== cotG, Spore coat protein G, Bacillus subtilis [P39801] ==

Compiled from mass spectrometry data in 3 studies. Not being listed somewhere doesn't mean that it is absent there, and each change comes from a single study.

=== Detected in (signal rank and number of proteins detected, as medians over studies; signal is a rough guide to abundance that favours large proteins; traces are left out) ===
* spores: #140 of 1500 (2 studies, 96 to 180)

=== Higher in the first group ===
* 20 h vs 8 h of biofilm growth — pellicle biofilm of Bacillus subtilis NCIB 3610 — quantified only in 20 h (n=3)
* 32 h vs 8 h of biofilm growth — pellicle biofilm of Bacillus subtilis NCIB 3610 — quantified only in 32 h (n=3)